## Extracellular vesicle proteins in bronchoalveolar lavage fluid from people with COPD compared with healthy controls

Chronic obstructive pulmonary disease (COPD) is a progressive lung disease involving chronic airway inflammation, mucus hypersecretion and destruction of alveolar tissue. Extracellular vesicles were enriched by size-exclusion chromatography from bronchoalveolar lavage fluid of people with moderate COPD and of healthy controls. The patients were not on medication, and most participants in both groups were ex-smokers. Vesicle proteins were measured by label-free data-independent mass spectrometry.

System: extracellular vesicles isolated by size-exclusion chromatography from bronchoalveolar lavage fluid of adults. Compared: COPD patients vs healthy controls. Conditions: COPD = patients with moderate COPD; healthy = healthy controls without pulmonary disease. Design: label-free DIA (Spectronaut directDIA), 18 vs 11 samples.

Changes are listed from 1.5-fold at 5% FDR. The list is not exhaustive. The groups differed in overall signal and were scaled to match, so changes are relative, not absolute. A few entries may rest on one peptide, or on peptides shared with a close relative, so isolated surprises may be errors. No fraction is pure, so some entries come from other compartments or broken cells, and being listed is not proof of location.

Of 551 proteins compared, 18 were higher and 2 lower in “COPD” than in “healthy”.

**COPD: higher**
gene	accession	description	factor	consistent replicates	q
LTF	P02788	Lactotransferrin	12-fold	15/17	0.03
IGLV1-51	P01701	Immunoglobulin lambda variable 1-51	8.9-fold	16/16	0.02
MUC5B	Q9HC84	Mucin-5B	8.1-fold	16/17	0.02
FCGBP	Q9Y6R7	IgGFc-binding protein	5.3-fold	16/17	0.05
H3C15	Q71DI3	Histone H3.2	4.7-fold	16/17	0.05
IGHA2	P01877	Immunoglobulin heavy constant alpha 2	4.2-fold	17/18	0.05
BPIFB1	Q8TDL5	BPI fold-containing family B member 1	4.1-fold	17/18	0.02
APOA1	P02647	Apolipoprotein A-I	3.9-fold	17/18	0.03
IGHV4-61/IGHV4-39/IGHV4-59/…	A0A0C4DH41	Immunoglobulin heavy variable 4-61	3.5-fold	17/17	0.05
IGKC	P01834	Immunoglobulin kappa constant	3.4-fold	17/17	0.05
ANXA3	P12429	Annexin A3	3.3-fold	17/18	0.02
PIGR	P01833	Polymeric immunoglobulin receptor	3.2-fold	17/18	0.03
C4B	P0C0L5	Complement C4-B	3.2-fold	15/15	0.02
IGKV3-15	P01624	Immunoglobulin kappa variable 3-15	3-fold	16/17	0.05
NME2	P22392	Nucleoside diphosphate kinase B	3-fold	14/15	0.05
ANXA6	P08133	Annexin A6	2.2-fold	16/18	0.05
ANXA1	P04083	Annexin A1	2.1-fold	17/18	0.04
ANXA5	P08758	Annexin A5	2-fold	16/18	0.05

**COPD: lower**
gene	accession	description	factor	consistent replicates	q
CA2	P00918	Carbonic anhydrase 2	2.4-fold	15/15	0.05
STXBP1	P61764	Syntaxin-binding protein 1	1.7-fold	17/17	0.05

The proteins higher in COPD are largely airway secretory and mucosal-immunity proteins: mucin-5B, IgGFc-binding protein, BPIFB1, the polymeric immunoglobulin receptor and IgA, along with lactotransferrin, which comes from neutrophils and submucosal glands. Annexins A1, A3, A5 and A6 are also higher. COPD samples gave roughly twice the total protein signal of controls, and size-exclusion preparations carry soluble and mucus proteins along with vesicles. Some of this difference may therefore reflect vesicle yield and co-isolated airway secretions rather than vesicle cargo alone.